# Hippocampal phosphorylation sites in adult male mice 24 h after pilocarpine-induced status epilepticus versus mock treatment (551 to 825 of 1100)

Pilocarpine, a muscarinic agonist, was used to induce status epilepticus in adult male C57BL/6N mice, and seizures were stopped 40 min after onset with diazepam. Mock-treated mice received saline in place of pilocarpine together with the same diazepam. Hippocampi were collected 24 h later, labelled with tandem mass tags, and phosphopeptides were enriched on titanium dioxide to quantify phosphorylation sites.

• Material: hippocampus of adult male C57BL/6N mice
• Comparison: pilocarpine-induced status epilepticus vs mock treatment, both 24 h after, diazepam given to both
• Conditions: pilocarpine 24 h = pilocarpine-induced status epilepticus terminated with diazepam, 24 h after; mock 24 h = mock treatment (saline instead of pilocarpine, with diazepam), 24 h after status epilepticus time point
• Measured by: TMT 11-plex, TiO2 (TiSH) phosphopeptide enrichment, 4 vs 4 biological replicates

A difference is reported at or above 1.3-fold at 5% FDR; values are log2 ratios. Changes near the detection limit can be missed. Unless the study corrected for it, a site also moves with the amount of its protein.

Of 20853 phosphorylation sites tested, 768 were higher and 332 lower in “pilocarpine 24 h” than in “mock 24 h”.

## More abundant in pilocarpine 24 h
• Map2 S608 [P20357]; +0.7, 4/4 agree
• Slc7a8 S527 [Q9QXW9]; +0.7, 4/4 agree
• Osbp2 S176 [Q5QNQ6]; +0.7, 4/4 agree
• Plekha7 S1093 [Q3UIL6]; +0.7, 4/4 agree
• Snx18 S193 [Q91ZR2]; +0.7, 4/4 agree
• Gja1 S279 [P23242]; +0.7, 4/4 agree
• Synm S1043 [Q70IV5]; +0.7, 4/4 agree
• Arhgap31 S1242 [A6X8Z5]; +0.7, 4/4 agree
• Polr3g S158 [Q6NXY9]; +0.7, 4/4 agree
• Arhgef26 S97 [D3YYY8]; +0.7, 4/4 agree
• Vps72 T103 [Q62481]; +0.7, 4/4 agree
• Irs2 S556 [P81122]; +0.7, 4/4 agree
• Arhgef26 S123 [D3YYY8]; +0.7, 4/4 agree
• Acin1 T1158 [Q9JIX8]; +0.7, 4/4 agree
• Prkd1 S231 [Q62101]; +0.7, 4/4 agree
• Dlgap3 Y723 [Q6PFD5]; +0.7, 4/4 agree
• Prkcg S373 [P63318]; +0.7, 4/4 agree
• Ybx1 S172 [P62960]; +0.7, 4/4 agree
• Iws1 S280 [Q8C1D8]; +0.7, 4/4 agree
• Limch1 S757 [Q3UH68]; +0.7, 4/4 agree
• Acbd5 S395 [Q5XG73]; +0.7, 4/4 agree
• Bltp3a S920 [B2KF50]; +0.7, 4/4 agree
• Cpne4 S204 [Q8BLR2]; +0.7, 4/4 agree
• Etv5 S248 [Q9CXC9]; +0.7, 4/4 agree
• Irs2 S1089 [P81122]; +0.7, 4/4 agree
• Mapk3 T203 [Q63844]; +0.7, 4/4 agree
• Tubb2a S172 [Q7TMM9]; +0.7, 4/4 agree
• Sptbn2 S1060 [Q68FG2]; +0.7, 4/4 agree
• Ktn1 S172 [Q61595]; +0.7, 4/4 agree
• Apbb1ip S507 [Q8R5A3]; +0.7, 4/4 agree
• Prkag2 S86 [Q91WG5]; +0.7, 4/4 agree
• Mybbp1a S722 [Q7TPV4]; +0.7, 4/4 agree
• Usp6nl S704 [Q80XC3]; +0.7, 4/4 agree
• Flnc S2234 [Q8VHX6]; +0.7, 4/4 agree
• Clcc1 S429 [Q99LI2]; +0.7, 4/4 agree
• Cmpk1 S180 [Q9DBP5]; +0.7, 4/4 agree
• Prex2 S1074 [Q3LAC4]; +0.7, 4/4 agree
• Utp15 S517 [Q8C7V3]; +0.7, 4/4 agree
• Kif3a S38 [P28741]; +0.7, 4/4 agree
• Fbrsl1 S783 [A0A0G2JDI2]; +0.7, 4/4 agree
• Fasn T2192 [P19096]; +0.7, 4/4 agree
• Mcm3 T712 [P25206]; +0.7, 4/4 agree
• Agap2 S821 [Q3UHD9]; +0.7, 4/4 agree
• Ccar2 S625 [Q8VDP4]; +0.7, 4/4 agree
• Homer3 S254 [Q99JP6]; +0.7, 4/4 agree
• Slc6a11 T601 [P31650]; +0.7, 4/4 agree
• Fgd6 S1262 [Q69ZL1]; +0.7, 4/4 agree
• Ahcyl1 S2 [Q80SW1]; +0.7, 4/4 agree
• Nsf S298 [P46460]; +0.7, 4/4 agree
• H1-3 S42 [P43277]; +0.7, 4/4 agree
• Nek9 T930 [Q8K1R7]; +0.7, 4/4 agree
• Eps15 S816 [P42567]; +0.7, 4/4 agree
• Trrap S1253 [Q80YV3]; +0.7, 4/4 agree
• Syngap1 S165 [F6SEU4]; +0.7, 4/4 agree
• Hnrnpc S162 [Q9Z204]; +0.7, 4/4 agree
• Ddx21 S243 [Q9JIK5]; +0.7, 4/4 agree
• Spry4 S281 [Q9WTP2]; +0.7, 4/4 agree
• Camk4 T424 [P08414]; +0.7, 4/4 agree
• Golga4 S891 [Q91VW5]; +0.7, 4/4 agree
• Homer3 S159 [Q99JP6]; +0.7, 4/4 agree
• Nav2 S1042 [V9GXT3]; +0.7, 4/4 agree
• Cog7 S506 [Q3UM29]; +0.7, 4/4 agree
• Dock7 T142 [Q8R1A4]; +0.6, 4/4 agree
• Camk2a T306 [P11798]; +0.6, 4/4 agree
• Spag9 S329 [Q58A65]; +0.6, 4/4 agree
• Pxn S83 [Q8VI36]; +0.6, 4/4 agree
• Rsrc2 S45 [A2RTL5]; +0.6, 4/4 agree
• Dynll1 S14 [P63168]; +0.6, 4/4 agree
• Dync1i2 S81 [O88487]; +0.6, 4/4 agree
• Sh3pxd2b S717 [A2AAY5]; +0.6, 4/4 agree
• Carmil1 S1295 [Q6EDY6]; +0.6, 4/4 agree
• Arhgap12 S163 [Q8C0D4]; +0.6, 4/4 agree
• Git1 T373 [Q68FF6]; +0.6, 4/4 agree
• Nav2 S1036 [V9GXT3]; +0.6, 4/4 agree
• Ybx1 S174 [P62960]; +0.6, 4/4 agree
• Ryr2 S1870 [E9Q401]; +0.6, 4/4 agree
• Aldoc S45 [P05063]; +0.6, 4/4 agree
• Arl6ip6 S80 [Q8BH07]; +0.6, 4/4 agree
• Dctn2 S83 [Q99KJ8]; +0.6, 4/4 agree
• Txlna S523 [Q6PAM1]; +0.6, 4/4 agree
• Sqstm1 S368 [Q64337]; +0.6, 4/4 agree
• Syt4 S135 [P40749]; +0.6, 4/4 agree
• Srrm4 S309 [Q8BKA3]; +0.6, 4/4 agree
• Ezh2 S380 [Q61188]; +0.6, 4/4 agree
• Ddx21 S118 [Q9JIK5]; +0.6, 4/4 agree
• Nos3 S632 [P70313]; +0.6, 4/4 agree
• Eif3b S111 [Q8JZQ9]; +0.6, 4/4 agree
• Sorbs2 T454 [Q3UTJ2]; +0.6, 4/4 agree
• Kalrn S1206 [A2CG49]; +0.6, 4/4 agree
• Prkag2 S87 [Q91WG5]; +0.6, 4/4 agree
• Arhgap39 S161 [P59281]; +0.6, 4/4 agree
• Dctn1 S382 [O08788]; +0.6, 4/4 agree
• Ddx21 S245 [Q9JIK5]; +0.6, 4/4 agree
• Hcfc1 S666 [Q61191]; +0.6, 4/4 agree
• Myo6 S1123 [Q64331]; +0.6, 4/4 agree
• Gfap S12 [P03995]; +0.6, 4/4 agree
• Uba1 S377 [Q02053]; +0.6, 4/4 agree
• Slc4a4 S78 [O88343]; +0.6, 4/4 agree
• Irs2 S604 [P81122]; +0.6, 4/4 agree
• Irf2bpl S636 [Q8K3X4]; +0.6, 4/4 agree
• Trrap S1251 [Q80YV3]; +0.6, 4/4 agree
• Hspa4 S503 [Q61316]; +0.6, 4/4 agree
• H1-4 S36 [P43274]; +0.6, 4/4 agree
• Cul5 S34 [Q9D5V5]; +0.6, 4/4 agree
• Arid5a S24 [Q3U108]; +0.6, 4/4 agree
• Camk2a Y39 [P11798]; +0.6, 4/4 agree
• Map4 S254 [P27546]; +0.6, 4/4 agree
• Nos1 S194 [Q9Z0J4]; +0.6, 4/4 agree
• C5 S1186 [P06684]; +0.6, 4/4 agree
• Srrm2 S484 [Q8BTI8]; +0.6, 4/4 agree
• Frmpd3 S1491 [A0A140LIW3]; +0.6, 4/4 agree
• Stx12 S92 [Q9ER00]; +0.6, 4/4 agree
• Rplp2 S79 [P99027]; +0.6, 4/4 agree
• Sh3pxd2b S503 [A2AAY5]; +0.6, 4/4 agree
• Lrrc8a S217 [Q80WG5]; +0.6, 4/4 agree
• Ubr4 S362 [A2AN08]; +0.6, 4/4 agree
• Dab2 T671 [P98078]; +0.6, 4/4 agree
• Vim S55 [P20152]; +0.6, 4/4 agree
• Syngap1 S1091 [F6SEU4]; +0.6, 4/4 agree
• Numa1 S1974 [E9Q7G0]; +0.6, 4/4 agree
• Thoc5 S28 [Q8BKT7]; +0.6, 4/4 agree
• Plekha2 S401 [Q9ERS5]; +0.6, 4/4 agree
• Amotl1 S820 [Q9D4H4]; +0.6, 4/4 agree
• Grip1 T754 [Q925T6]; +0.6, 4/4 agree
• Camk2a T310 [P11798]; +0.6, 4/4 agree
• Tle3 S203 [Q08122]; +0.6, 4/4 agree
• Supt16h S1023 [Q920B9]; +0.6, 4/4 agree
• Zc3hav1 S553 [D3Z5I1]; +0.6, 4/4 agree
• Nefh S1068 [P19246]; +0.6, 4/4 agree
• Cd2ap S233 [Q9JLQ0]; +0.6, 4/4 agree
• Hnrnph1 S104 [O35737]; +0.6, 4/4 agree
• Atp6ap2 T289 [Q9CYN9]; +0.6, 4/4 agree
• Iws1 S263 [Q8C1D8]; +0.6, 4/4 agree
• Afap1 S549 [Q80YS6]; +0.6, 4/4 agree
• Shank2 S456 [Q80Z38]; +0.6, 4/4 agree
• Lima1 S607 [Q9ERG0]; +0.6, 4/4 agree
• Parp1 S784 [P11103]; +0.6, 4/4 agree
• Slc7a11 S26 [Q9WTR6]; +0.6, 4/4 agree
• Sf3b2 S327 [Q3UJB0]; +0.6, 4/4 agree
• Rftn2 S228 [Q8CHX7]; +0.6, 4/4 agree
• Eif4g2 S67 [Q62448]; +0.6, 4/4 agree
• Ybx3 S328 [Q9JKB3]; +0.6, 4/4 agree
• Naxe S43 [Q8K4Z3]; +0.6, 4/4 agree
• Bag3 S179 [Q9JLV1]; +0.6, 4/4 agree
• Fhod1 S360 [Q6P9Q4]; +0.6, 4/4 agree
• Clmn S537 [Q8C5W0]; +0.6, 4/4 agree
• Rsrp1 S17 [Q3UC65]; +0.6, 4/4 agree
• Cald1 S176 [E9QA15]; +0.6, 4/4 agree
• Eif4b S422 [Q8BGD9]; +0.6, 4/4 agree
• Bri3bp S58 [Q8BXV2]; +0.6, 4/4 agree
• Ddx21 S192 [Q9JIK5]; +0.6, 4/4 agree
• Prrc2c S1051 [Q3TLH4]; +0.6, 4/4 agree
• Map1a S1310 [Q9QYR6]; +0.6, 4/4 agree
• Mta1 S522 [Q8K4B0]; +0.6, 4/4 agree
• Fxr2 S406 [Q9WVR4]; +0.6, 4/4 agree
• Slc14a1 S4 [Q8VHL0]; +0.6, 4/4 agree
• Rps6 S244 [P62754]; +0.6, 4/4 agree
• Ddx21 S155 [Q9JIK5]; +0.6, 4/4 agree
• Tpi1 S80 [P17751]; +0.6, 4/4 agree
• Tmem184b S384 [Q8BG09]; +0.6, 4/4 agree
• Rabgap1 S987 [A2AWA9]; +0.6, 4/4 agree
• Mllt4 S1802 [E9Q9C3]; +0.6, 4/4 agree
• Svil S227 [Q8K4L3]; +0.6, 4/4 agree
• Jmjd1c S135 [Q69ZK6]; +0.6, 4/4 agree
• Kif1a S912 [P33173]; +0.6, 4/4 agree
• Peg10 S30 [E9Q3F7]; +0.6, 4/4 agree
• Sqstm1 T272 [Q64337]; +0.6, 4/4 agree
• Tamalin S93 [Q9JJA9]; +0.6, 4/4 agree
• Srsf2 S208 [Q62093]; +0.6, 4/4 agree
• Iws1 S667 [Q8C1D8]; +0.6, 4/4 agree
• Nhsl1 S1218 [Q8CAF4]; +0.6, 4/4 agree
• Eif3a S584 [P23116]; +0.6, 4/4 agree
• Csde1 T481 [Q91W50]; +0.6, 4/4 agree
• Evl T341 [P70429]; +0.6, 4/4 agree
• Bin2 S430 [D3Z6Q9]; +0.6, 4/4 agree
• Caskin1 S828 [Q6P9K8]; +0.6, 4/4 agree
• Smarca4 S1384 [Q3TKT4]; +0.6, 4/4 agree
• Snta1 S178 [Q61234]; +0.6, 4/4 agree
• Tnfrsf21 S541 [Q9EPU5]; +0.6, 4/4 agree
• Pcdhgc5 S736 [Q91XW9]; +0.6, 4/4 agree
• Ddx21 S236 [Q9JIK5]; +0.6, 4/4 agree
• Dtl S655 [Q3TLR7]; +0.6, 4/4 agree
• Map2 S365 [P20357]; +0.5, 4/4 agree
• Inf2 S1251 [Q0GNC1]; +0.5, 4/4 agree
• Cyld S13 [Z4YJJ5]; +0.5, 4/4 agree
• Sbf2 T1123 [E9PXF8]; +0.5, 4/4 agree
• Tor1aip1 S253 [Q921T2]; +0.5, 4/4 agree
• Fyb1 S30 [O35601]; +0.5, 4/4 agree
• Vim S39 [P20152]; +0.5, 4/4 agree
• Rasa3 S524 [Q60790]; +0.5, 4/4 agree
• Synm S1087 [Q70IV5]; +0.5, 4/4 agree
• Il1rap S566 [Q61730]; +0.5, 4/4 agree
• Spag9 T330 [Q58A65]; +0.5, 4/4 agree
• Jmjd1c S471 [Q69ZK6]; +0.5, 4/4 agree
• Irs2 S723 [P81122]; +0.5, 4/4 agree
• Tp53bp2 S575 [Q8CG79]; +0.5, 4/4 agree
• Arhgap39 S247 [P59281]; +0.5, 4/4 agree
• Phf2 S622 [Q9WTU0]; +0.5, 4/4 agree
• H1-0 S22 [P10922]; +0.5, 4/4 agree
• Srsf9 S190 [Q9D0B0]; +0.5, 4/4 agree
• Akap13 S1532 [E9Q394]; +0.5, 4/4 agree
• Birc2 S98 [Q62210]; +0.5, 4/4 agree
• Syngap1 S840 [F6SEU4]; +0.5, 4/4 agree
• Stim2 S28 [P83093]; +0.5, 4/4 agree
• Scrib S821 [Q80U72]; +0.5, 4/4 agree
• Pnn S702 [O35691]; +0.5, 4/4 agree
• Gab1 S276 [Q9QYY0]; +0.5, 4/4 agree
• Elmo2 S529 [Q8BHL5]; +0.5, 4/4 agree
• Hmgn3 S31 [Q9DCB1]; +0.5, 4/4 agree
• Srrm2 S435 [Q8BTI8]; +0.5, 4/4 agree
• Camk4 S433 [P08414]; +0.5, 4/4 agree
• Rps6 S246 [P62754]; +0.5, 4/4 agree
• Peak1 S569 [Q69Z38]; +0.5, 4/4 agree
• Wbp4 S228 [Q61048]; +0.5, 4/4 agree
• Dlgap3 S410 [Q6PFD5]; +0.5, 4/4 agree
• Prex1 S1118 [Q69ZK0]; +0.5, 4/4 agree
• Ubr5 S1543 [Q80TP3]; +0.5, 4/4 agree
• Arfgap1 S155 [Q9EPJ9]; +0.5, 4/4 agree

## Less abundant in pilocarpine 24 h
• Arhgap33 S1144 [Q80YF9]; -0.4, 4/4 agree
• Pms2 S569 [P54279]; -0.4, 4/4 agree
• Prickle2 S557 [Q80Y24]; -0.4, 4/4 agree
• Mycbp2 S2904 [Q7TPH6]; -0.4, 4/4 agree
• Hcrtr2 S278 [P58308]; -0.4, 4/4 agree
• Camkv T441 [Q3UHL1]; -0.4, 4/4 agree
• Frmpd3 S1178 [A0A140LIW3]; -0.4, 4/4 agree
• Pclo S1309 [Q9QYX7]; -0.4, 4/4 agree
• Arhgef19 S127 [Q8BWA8]; -0.4, 4/4 agree
• Amigo1 S476 [Q80ZD8]; -0.4, 4/4 agree
• Magi2 T1015 [Q9WVQ1]; -0.4, 4/4 agree
• Fra10ac1 S243 [Q8BP78]; -0.4, 4/4 agree
• Grin2a S1204 [P35436]; -0.4, 4/4 agree
• Ankrd13d S552 [Q6PD24]; -0.4, 4/4 agree
• Nos1 T128 [Q9Z0J4]; -0.4, 4/4 agree
• Pkp4 S246 [Q68FH0]; -0.4, 4/4 agree
• Gprin1 T575 [Q3UNH4]; -0.4, 4/4 agree
• Srrm2 S778 [Q8BTI8]; -0.4, 4/4 agree
• Srcin1 S1185 [Q9QWI6]; -0.4, 4/4 agree
• Pcdh1 S788 [F7BJK1]; -0.4, 4/4 agree
• Satb1 S638 [Q60611]; -0.4, 4/4 agree
• Fkbp3 T103 [Q62446]; -0.4, 4/4 agree
• Trim2 S443 [Q9ESN6]; -0.4, 4/4 agree
• Pde8b S25 [E9Q4S1]; -0.4, 4/4 agree
• Mtus2 S938 [Q3UHD3]; -0.4, 4/4 agree
• Tbr1 S640 [Q64336]; -0.4, 4/4 agree
• Akap5 S251 [D3YVF0]; -0.4, 4/4 agree
• Asap1 S741 [Q9QWY8]; -0.4, 4/4 agree
• Strbp S470 [Q91WM1]; -0.4, 4/4 agree
• Gpm6b S16 [P35803]; -0.4, 4/4 agree
• Tra2b S29 [P62996]; -0.4, 4/4 agree
• Tra2b T33 [P62996]; -0.4, 4/4 agree
• Btbd8 S741 [D3YUB6]; -0.4, 4/4 agree
• Adgra2 S973 [Q91ZV8]; -0.4, 4/4 agree
• Fam184a S29 [F6RSY8]; -0.4, 4/4 agree
• Dtx4 S273 [Q6PDK8]; -0.4, 4/4 agree
• Rapgef1 S259 [A1L338]; -0.4, 4/4 agree
• Prickle2 T535 [Q80Y24]; -0.4, 4/4 agree
• Lrp1 S4524 [Q91ZX7]; -0.4, 4/4 agree
• Anapc1 S377 [P53995]; -0.4, 4/4 agree
• Fbxo41 S449 [Q6NS60]; -0.4, 4/4 agree
• Dlgap4 T915 [B1AZP2]; -0.4, 4/4 agree
• Chrm3 S384 [Q9ERZ3]; -0.4, 4/4 agree
• Gpr17 S332 [Q6NS65]; -0.4, 4/4 agree
• Rab11fip5 S480 [Q8R361]; -0.4, 4/4 agree
• Ppp1r9a S841 [H3BJD6]; -0.4, 4/4 agree
• Ddn S353 [Q80TS7]; -0.4, 4/4 agree
• Ssx2ip S293 [Q8VC66]; -0.4, 4/4 agree
• Map1a S319 [Q9QYR6]; -0.4, 4/4 agree
• Sgpp1 S65 [Q9JI99]; -0.4, 4/4 agree
• Caskin1 S428 [Q6P9K8]; -0.4, 4/4 agree
• Snph T197 [Q80U23]; -0.4, 4/4 agree
• Phactr2 S55 [F7D4H5]; -0.4, 4/4 agree
• Dab2ip S978 [Q3UHC7]; -0.4, 4/4 agree
• Cbarp S610 [Q66L44]; -0.4, 4/4 agree
• Cbx3 S99 [P23198]; -0.4, 4/4 agree
• Steap3 S20 [Q8CI59]; -0.4, 4/4 agree